Tc00.1047053506925.120 (Eukaryotic translation initiation factor 5A), Trypanosoma cruzi

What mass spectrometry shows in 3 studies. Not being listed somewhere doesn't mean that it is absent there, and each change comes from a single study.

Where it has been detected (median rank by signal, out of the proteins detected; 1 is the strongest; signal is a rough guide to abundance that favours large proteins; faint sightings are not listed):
epimastigotes  no. 25 of 7500 (1 study)
amastigotes  no. 30 of 4700 (1 study)
trypomastigotes  no. 40 of 3400 (1 study)
cultured cells  no. 41 of 2600 (2 studies, 29 to 53)
cultured cells  no. 45 of 1900 (1 study)
cultured cells (Trypanosoma cruzi with Rattus norvegicus)  no. 100 of 3100 (1 study)

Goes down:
metacyclic trypomastigotes vs epimastigotes, in Trypanosoma cruzi Sylvio X10 metacyclic trypomastigotes purified from culture vs Trypanosoma cruzi Sylvio X10 epimastigotes from axenic culture: 1.8x (n=4)
amastigotes vs epimastigotes, in Trypanosoma cruzi Sylvio X10 amastigotes purified from infected H9-C2 cardiomyocyte cultures vs Trypanosoma cruzi Sylvio X10 epimastigotes from axenic culture: 1.8x (n=4)